# CACNA2D1 Calcium voltage-gated channel auxiliary subunit alpha2delta 1 in Canis lupus

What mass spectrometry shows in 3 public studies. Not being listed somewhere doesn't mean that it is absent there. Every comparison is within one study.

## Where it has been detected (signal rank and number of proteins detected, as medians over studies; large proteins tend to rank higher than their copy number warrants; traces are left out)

- cerebrospinal fluid — rank 360 of 1000 (1 study)
- endothelial colony-forming cells — rank 2300 of 7200 (1 study)

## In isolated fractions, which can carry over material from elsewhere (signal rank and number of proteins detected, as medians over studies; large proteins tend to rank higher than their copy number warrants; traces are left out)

- cerebrospinal fluid, SEC fraction 5 — rank 180 of 1200 (1 study)
- cerebrospinal fluid, depleted of abundant proteins — rank 250 of 1100 (1 study)
- cerebrospinal fluid, extracellular vesicles — rank 320 of 1300 (1 study)
- dog uterine stromal cells, extracellular vesicles — rank 580 of 2200 (1 study)

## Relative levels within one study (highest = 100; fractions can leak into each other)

- fractions of cerebrospinal fluid: SEC fraction 5 100, depleted of abundant proteins 62, extracellular vesicles 56, whole 27, down to SEC fraction 4 20